# Aedes aegypti 5573413 (40S ribosomal protein S10)

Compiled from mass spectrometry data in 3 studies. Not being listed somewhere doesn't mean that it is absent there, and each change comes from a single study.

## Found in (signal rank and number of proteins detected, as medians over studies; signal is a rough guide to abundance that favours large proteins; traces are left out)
  midgut; rank 140 of 2900 (1 study)
  Aag-2 cells; rank 220 of 1400 (1 study)
  Aag-2 cells (Aedes aegypti with Chikungunya virus); rank 290 of 1300 (1 study)
  embryo (Aedes aegypti with Wolbachia pipientis); rank 360 of 1000 (1 study)
  testis (Aedes aegypti with Wolbachia pipientis); rank 620 of 2400 (1 study)